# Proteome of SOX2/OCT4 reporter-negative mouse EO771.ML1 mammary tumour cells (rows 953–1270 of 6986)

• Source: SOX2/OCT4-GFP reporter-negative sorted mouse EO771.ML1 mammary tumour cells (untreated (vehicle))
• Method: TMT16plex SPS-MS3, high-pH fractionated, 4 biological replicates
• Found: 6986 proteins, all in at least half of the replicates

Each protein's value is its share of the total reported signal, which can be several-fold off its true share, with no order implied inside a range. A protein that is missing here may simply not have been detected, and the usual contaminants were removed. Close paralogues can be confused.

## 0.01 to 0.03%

| gene name | protein |
| --- | --- |
| 1190005F20Rik | RIKEN cDNA 1190005F20, isoform CRA_a |
| Aak1 | AP2-associated protein kinase 1 |
| Aatf | Protein AATF |
| Abcb1b | ATP-dependent translocase ABCB1 |
| Abcc1 | ATP-binding cassette, sub-family C (CFTR/MRP), member 1 |
| Acaa1a | 3-ketoacyl-CoA thiolase A, peroxisomal |
| Acads | Short-chain specific acyl-CoA dehydrogenase, mitochondrial |
| Acat1 | Uncharacterized protein |
| Aco1 | Cytoplasmic aconitase |
| Acot7 | Cytosolic acyl coenzyme A thioester hydrolase |
| Acot9 | Acyl-coenzyme A thioesterase 9, mitochondrial |
| Acsl1 | Long-chain-fatty-acid--CoA ligase 1 |
| Actr2 | Actin-related protein 2 |
| Aimp2 | Aminoacyl tRNA synthase complex-interacting multifunctional protein 2 |
| Akr1a1 | Aldo-keto reductase family 1, member A4 (Aldehyde reductase) |
| Akr1b8 | Aldose reductase-related protein 2 |
| Akt1 | RAC-alpha serine/threonine-protein kinase |
| Aldh9a1 | Aldedh domain-containing protein |
| Ankle2 | Ankyrin repeat and LEM domain-containing protein 2 |
| Ankrd17 | Ankyrin repeat domain-containing protein 17 |
| Ap2a2 | AP-2 complex subunit alpha |
| Ap2m1 | Adaptor protein complex AP-2, mu1 |
| As3mt | Arsenite methyltransferase |
| Atad3a | ATPase family AAA domain-containing protein 3A |
| Atl3 | Atlastin-3 |
| Atm | Serine-protein kinase ATM |
| Atp13a1 | Endoplasmic reticulum transmembrane helix translocase |
| Atp2b1 | Plasma membrane calcium-transporting ATPase 1 |
| Atp6v1b2 | V-type proton ATPase subunit B, brain isoform |
| Atxn2 | Ataxin-2 |
| Bag3 | BCL2-associated athanogene 3 |
| Bag6 | Large proline-rich protein BAG6 |
| Bin1 | Bin1 protein |
| Bms1 | Bms1-type G domain-containing protein |
| Bysl | Bystin |
| Cab39 | Calcium-binding protein 39 |
| Cat | Catalase |
| Cbx3 | Cbx3 protein |
| Ccdc93 | Coiled-coil domain-containing protein 93 |
| Cd63 | Tetraspanin |
| Cdc37 | Hsp90 co-chaperone Cdc37 |
| Cdc42 | Cell division control protein 42 homolog |
| Cdc73 | Parafibromin |
| Cdk12 | Cyclin-dependent kinase 12 |
| Celf1 | CUGBP Elav-like family member 1 |
| Champ1 | Chromosome alignment-maintaining phosphoprotein 1 |
| Cherp | Calcium homeostasis endoplasmic reticulum protein |
| Cip2a | Protein CIP2A |
| Ckap2 | Cytoskeleton-associated protein 2 |
| Clasp2 | CLIP-associating protein 2 |
| Clip2 | CAP-Gly domain-containing linker protein 2 |
| Cmas | Cytidine monophospho-N-acetylneuraminic acid synthetase |
| Cops4 | COP9 (Constitutive photomorphogenic) homolog, subunit 4 (Arabidopsis thaliana) |
| Cops5 | COP9 signalosome complex subunit 5 |
| Coro1c | Coronin |
| Cpsf2 | Cleavage and polyadenylation specificity factor subunit 2 |
| Crnkl1 | Crooked neck-like protein 1 |
| Cstf3 | Cleavage stimulation factor subunit 3 |
| Ctnna1 | Uncharacterized protein |
| Ctsd | Peptidase A1 domain-containing protein |
| Cux1 | Protein CASP |
| Cyb5r3 | NADH-cytochrome b5 reductase 3 |
| Cyp51a1 | Lanosterol 14-alpha demethylase |
| Daam1 | MKIAA0666 protein |
| Ddx47 | DEAD (Asp-Glu-Ala-Asp) box polypeptide 47 |
| Ddx54 | ATP-dependent RNA helicase DDX54 |
| Ddx6 | Probable ATP-dependent RNA helicase DDX6 |
| Dhx36 | ATP-dependent DNA/RNA helicase DHX36 |
| Dhx37 | DEAH (Asp-Glu-Ala-His) box polypeptide 37 |
| Dlat | Dihydrolipoyllysine-residue acetyltransferase component of pyruvate dehydrogenase complex, mitochondrial |
| Dlgap5 | Uncharacterized protein |
| Dock9 | Dedicator of cytokinesis protein 9 |
| Dync1li2 | Cytoplasmic dynein 1 light intermediate chain 2 |
| Edc4 | Enhancer of mRNA decapping 4, isoform CRA_b |
| Eif2ak4 | eIF-2-alpha kinase GCN2 |
| Eif2b4 | Translation initiation factor eIF2B subunit delta |
| Eif3f | Eukaryotic translation initiation factor 3 subunit F |
| Eif4b | Eukaryotic translation initiation factor 4B |
| Epha2 | Ephrin type-A receptor 2 |
| Eps15 | Epidermal growth factor receptor substrate 15 |
| Erp44 | Endoplasmic reticulum resident protein 44 |
| Esf1 | ESF1, nucleolar pre-rRNA processing protein, homolog (S. cerevisiae) |
| Espl1 | Separin |
| Exoc4 | Exocyst complex component 4 |
| Exosc10 | Exosome component 10, isoform CRA_c |
| Farp1 | FERM, ARHGEF and pleckstrin domain-containing protein 1 |
| Farsa | Phenylalanine--tRNA ligase alpha subunit |
| Fhod1 | FH1/FH2 domain-containing protein 1 |
| Fkbp15 | FK506-binding protein 15 |
| Fmnl3 | Formin-like protein 3 |
| Fndc3b | Fibronectin type III domain-containing protein 3B |
| Fubp3 | Far upstream element (FUSE)-binding protein 3 |
| Gaa | Lysosomal alpha-glucosidase |
| Galnt7 | N-acetylgalactosaminyltransferase 7 |
| Gbp7 | Guanylate-binding protein 7 |
| Gcat | 2-amino-3-ketobutyrate coenzyme A ligase, mitochondrial |
| Gcc2 | GRIP and coiled-coil domain-containing protein 2 |
| Gcsh | Glycine cleavage system H protein |
| Golga4 | Golgin subfamily A member 4 |
| Got1 | Aspartate aminotransferase, cytoplasmic |
| Gpatch8 | G patch domain-containing protein 8 |
| Gpd2 | Glycerol-3-phosphate dehydrogenase, mitochondrial |
| Gpnmb | PKD domain-containing protein |
| Gpx4 | Phospholipid hydroperoxide glutathione peroxidase GPX4 |
| Grpel1 | GrpE protein homolog |
| Gsto1 | Glutathione S-transferase omega-1 |
| Gtf2e2 | General transcription factor IIE subunit 2 |
| Gtf3c1 | General transcription factor 3C polypeptide 1 |
| H1-2 | Histone H1.2 |
| H2-D1 | H-2D cell surface glycoprotein |
| Hadhb | Trifunctional enzyme subunit beta, mitochondrial |
| Haus7 | HAUS augmin-like complex subunit 7 |
| Hbs1l | HBS1-like protein |
| Hdac1 | Histone deacetylase 1 |
| Helb | DNA helicase B |
| Hgs | Hepatocyte growth factor-regulated tyrosine kinase substrate |
| Hnrnpa0 | Heterogeneous nuclear ribonucleoprotein A0 |
| Hspa1b | Heat shock 70 kDa protein 1B |
| Ifih1 | Melanoma differentiation-associated protein 5 |
| Igf2bp2 | Insulin-like growth factor 2 mRNA-binding protein 2 |
| Ik | Protein Red |
| Inppl1 | Phosphatidylinositol 3,4,5-trisphosphate 5-phosphatase 2 |
| Ints3 | Integrator complex subunit 3 |
| Ints6 | Integrator complex subunit 6 |
| Iqgap3 | IQ motif-containing GTPase-activating protein 3 |
| Irgm1 | Immunity related GTPase m1 |
| Itm2b | Integral membrane protein 2B |
| Itsn2 | Intersectin-2 |
| Ivd | Isovaleryl-CoA dehydrogenase, mitochondrial |
| Kdm1a | Lysine-specific histone demethylase |
| Kdm3a | Lysine-specific demethylase 3A |
| Kif13b | Kinesin family member 13B |
| Knl1 | Outer kinetochore KNL1 complex subunit KNL1 |
| Lasp1 | LIM and SH3 protein 1, isoform CRA_b |
| Ldlr | Low-density lipoprotein receptor |
| Lman1 | Protein ERGIC-53 |
| Lman2 | Vesicular integral-membrane protein VIP36 |
| Lmo7 | LIM domain only 7 |
| Lnpk | Endoplasmic reticulum junction formation protein lunapark |
| Lrrc40 | Leucine rich repeat containing 40, isoform CRA_a |
| Lrrc47 | Leucine rich repeat containing 47 |
| Lrrc59 | Leucine-rich repeat-containing protein 59 |
| Luc7l2 | Uncharacterized protein |
| Mark2 | Non-specific serine/threonine protein kinase |
| Mdc1 | Mediator of DNA damage checkpoint protein 1 |
| Mprip | Myosin phosphatase Rho-interacting protein |
| Mrpl1 | Large ribosomal subunit protein uL1m |
| Mrto4 | Ribosome assembly factor mrt4 |
| Mta1 | Metastasis-associated protein MTA1 |
| Mtcl2 | Microtubule cross-linking factor 2 |
| Mvd | Diphosphomevalonate decarboxylase |
| Mycbp2 | E3 ubiquitin-protein ligase MYCBP2 |
| Naca | Nascent polypeptide-associated complex subunit alpha, muscle-specific form |
| Nbas | Neuroblastoma-amplified sequence |
| Ncbp1 | Nuclear cap-binding protein subunit 1 |
| Nckap1l | Nck-associated protein 1-like |
| Ncoa4 | Nuclear receptor coactivator 4 |
| Nedd4 | E3 ubiquitin-protein ligase NEDD4 |
| Nfkb2 | Nuclear factor NF-kappa-B p100 subunit |
| Niban1 | Protein Niban 1 |
| Nkrf | NF-kappa-B-repressing factor |
| Nmi | N-myc-interactor |
| Nmt1 | Glycylpeptide N-tetradecanoyltransferase 1 |
| Nmt2 | Glycylpeptide N-tetradecanoyltransferase 2 |
| Nol10 | NUC153 domain-containing protein |
| Nsd2 | Histone-lysine N-methyltransferase NSD2 |
| Nudcd1 | NudC domain-containing protein 1 |
| Nup160 | Nuclear pore complex protein Nup160 |
| Nup188 | Nucleoporin NUP188 |
| Nup54 | Nuclear pore complex protein Nup54 |
| Oas3 | 2'-5'-oligoadenylate synthase 3 |
| Osbp | Oxysterol-binding protein 1 |
| Otub1 | Ubiquitin thioesterase OTUB1 |
| Papola | Uncharacterized protein |
| Parp12 | Protein mono-ADP-ribosyltransferase PARP12 |
| Parp9 | Protein mono-ADP-ribosyltransferase PARP9 |
| Pck2 | Phosphoenolpyruvate carboxykinase |
| Pcyt2 | Ethanolamine-phosphate cytidylyltransferase |
| Pdgfra | Platelet-derived growth factor receptor alpha |
| Pdhb | Pyruvate dehydrogenase E1 component subunit beta, mitochondrial |
| Pdlim1 | PDZ and LIM domain protein 1 |
| Pdlim5 | PDZ and LIM domain protein 5 |
| Phip | PH-interacting protein |
| Pi4ka | Phosphatidylinositol 4-kinase alpha |
| Picalm | MKIAA4114 protein |
| Pikfyve | 1-phosphatidylinositol 3-phosphate 5-kinase |
| Pkn2 | Serine/threonine-protein kinase N2 |
| Plrg1 | Pleiotropic regulator 1 |
| Pmpca | Uncharacterized protein |
| Pogz | Pogo transposable element with ZNF domain |
| Poldip3 | Polymerase delta-interacting protein 3 |
| Ppfia1 | Ppfia1 protein |
| Ppp1r7 | Protein phosphatase 1 regulatory subunit 7 |
| Ppp2r2a | Serine/threonine-protein phosphatase 2A 55 kDa regulatory subunit B |
| Ppp2r5d | Serine/threonine-protein phosphatase 2A 56 kDa regulatory subunit |
| Ppp4r1 | Serine/threonine-protein phosphatase 4 regulatory subunit 1 |
| Ppp5c | Serine/threonine-protein phosphatase 5 |
| Ppp6c | Serine/threonine-protein phosphatase 6 catalytic subunit |
| Prdx2 | Peroxiredoxin-2 |
| Prdx3 | Thioredoxin-dependent peroxide reductase, mitochondrial |
| Prkcd | Protein kinase C delta type |
| Prmt5 | Protein arginine N-methyltransferase 5 |
| Prp4k | Serine/threonine-protein kinase PRP4 homolog |
| Prpf4 | PRP4 pre-mRNA processing factor 4 homolog (Yeast) |
| Prps1l3 | Phosphoribosyl pyrophosphate synthetase 1-like 3 |
| Psma1 | Proteasome subunit alpha type |
| Psma3 | Proteasome subunit alpha type |
| Psma4 | Proteasome subunit alpha type-4 |
| Psma6 | Proteasome subunit alpha type-6 |
| Psmb3 | Proteasome subunit beta |
| Psmd4 | 26S proteasome non-ATPase regulatory subunit 4 |
| Psph | Phosphoserine phosphatase |
| Ptcd3 | Small ribosomal subunit protein mS39 |
| Ptk2 | Focal ashension kinase 1 |
| Pus3 | tRNA pseudouridine(38/39) synthase |
| Pxdn | Peroxidasin homolog |
| Pxn | Paxillin |
| Qdpr | Dihydropteridine reductase |
| Rab11b | MCG22989, isoform CRA_b |
| Rab31 | RAB31, member RAS oncogene family |
| Rabggta | Geranylgeranyl transferase type-2 subunit alpha |
| Rad21 | Double-strand-break repair protein rad21 homolog |
| Rae1 | mRNA export factor |
| Raph1 | Ras association (RalGDS/AF-6) and pleckstrin homology domains 1 |
| Rbm17 | Splicing factor 45 |
| Rbm28 | RNA-binding protein 28 |
| Rcc1 | Rcc1 protein |
| Rfc1 | Replication factor C subunit 1 |
| Rnmt | mRNA cap guanine-N(7) methyltransferase |
| Rnpep | Aminopeptidase B |
| Rpa1 | Replication protein A subunit |
| Rpl13 | Large ribosomal subunit protein eL13 |
| Rpl24 | TRASH domain-containing protein |
| Rpl28 | Ribosomal protein L28 |
| Rpl34 | Large ribosomal subunit protein eL34 |
| Rpl8 | Large ribosomal subunit protein uL2 |
| Rps24 | 40S ribosomal protein S24 |
| Rps6ka3 | Ribosomal protein S6 kinase alpha-3 |
| Rps6ka4 | Ribosomal protein S6 kinase alpha-4 |
| Rps7 | 40S ribosomal protein S7 |
| Rsl1d1 | Ribosomal L1 domain-containing protein 1 |
| RTRAF | RNA transcription, translation and transport factor protein |
| Sacm1l | Phosphatidylinositol-3-phosphatase SAC1 |
| Sacs | Sacsin |
| Scaf11 | SR-related CTD-associated factor 11 |
| Sec23b | Protein transport protein SEC23 |
| Sec24b | Sec24-related gene family, member B (S. cerevisiae) |
| Sec63 | Translocation protein SEC63 homolog |
| Sin3a | Paired amphipathic helix protein Sin3a |
| Slc12a2 | Solute carrier family 12 member 2 |
| Slc12a4 | Uncharacterized protein |
| Slc25a13 | Uncharacterized protein |
| Slc25a3 | Uncharacterized protein |
| Slfn9 | Schlafen family member 9 |
| Smek1 | Serine/threonine-protein phosphatase 4 regulatory subunit 3A |
| Smu1 | WD40 repeat-containing protein SMU1 |
| Snrpb | Small nuclear ribonucleoprotein-associated protein B |
| Snx5 | Sorting nexin |
| Snx6 | Sorting nexin-6 |
| Snx9 | Sorting nexin-9 |
| Sp1 | Trans-acting transcription factor 1 |
| Spata5 | ATPase family protein 2 homolog |
| Spdl1 | Protein Spindly |
| Specc1 | Cytospin-B |
| Srgap2 | SLIT-ROBO Rho GTPase-activating protein 2 |
| Srp68 | Signal recognition particle subunit SRP68 |
| Srpk1 | Protein kinase domain-containing protein |
| Srsf1 | Serine/arginine-rich-splicing factor 1 |
| Srsf3 | Serine/arginine-rich splicing factor 3 |
| Srsf4 | Serine/arginine-rich-splicing factor 4 |
| Stat2 | Signal transducer and activator of transcription |
| Stat3 | Signal transducer and activator of transcription 3 |
| Strn3 | Striatin-3 |
| Suz12 | Polycomb protein Suz12 |
| Swap70 | Switch-associated protein 70 |
| Syne3 | Nesprin-3 |
| Tardbp | MCG16669, isoform CRA_f |
| Thrap3 | Thyroid hormone receptor-associated protein 3 |
| Timm44 | Mitochondrial import inner membrane translocase subunit TIM44 |
| Tjp2 | Tight junction protein ZO-2 |
| Tmod3 | Tropomodulin-3 |
| Tnpo2 | Importin N-terminal domain-containing protein |
| Tpm1 | Tropomyosin alpha-1 chain |
| Tpm4 | Tropomyosin alpha-4 chain |
| Trap1 | HATPase_c domain-containing protein |
| Trim21 | E3 ubiquitin-protein ligase TRIM21 |
| Tsr1 | Pre-rRNA-processing protein TSR1 homolog |
| Ttc1 | Tetratricopeptide repeat protein 1 |
| Ttf2 | Transcription termination factor 2 |
| Tubb6 | Tubulin beta chain |
| Uap1 | UDP-N-acetylhexosamine pyrophosphorylase |
| Uap1l1 | UDP-N-acetylhexosamine pyrophosphorylase-like protein 1 |
| Ube2n | Ubiquitin-conjugating enzyme E2 N |
| Ube2o | (E3-independent) E2 ubiquitin-conjugating enzyme UBE2O |
| Ube3c | Ubiquitin-protein ligase E3C |
| Uhrf1 | E3 ubiquitin-protein ligase UHRF1 |
| Usp10 | Ubiquitin carboxyl-terminal hydrolase 10 |
| Usp19 | Ubiquitin carboxyl-terminal hydrolase 19 |
| Utp4 | U3 small nucleolar RNA-associated protein 4 homolog |
| Utp6 | U3 small nucleolar RNA-associated protein 6 homolog |
| Vac14 | Protein VAC14 homolog |
| Vapb | Vesicle-associated membrane protein-associated protein B |
| Vat1 | Vat1 protein |
| Vbp1 | Prefoldin subunit 3 |
| Vps13c | Intermembrane lipid transfer protein VPS13C |
| Vps26a | Vacuolar protein sorting-associated protein 26A |
| Vps53 | Vps53_N domain-containing protein |
| Vwa8 | von Willebrand factor A domain-containing protein 8 |
| Wdr12 | Ribosome biogenesis protein WDR12 |
| Wdr33 | pre-mRNA 3' end processing protein WDR33 |
| Wdr36 | WD repeat domain 36 |
| Xab2 | Pre-mRNA-splicing factor SYF1 |
| Xpo4 | Exportin-4 |
| Xpot | Exportin-T |
| Xrn1 | 5'-3' exoribonuclease 1 |
| Ybx3 | Y-box-binding protein 3 |
| Ywhab | 14-3-3 protein beta/alpha |
| Zc3h18 | RIKEN cDNA 5830416A07, isoform CRA_c |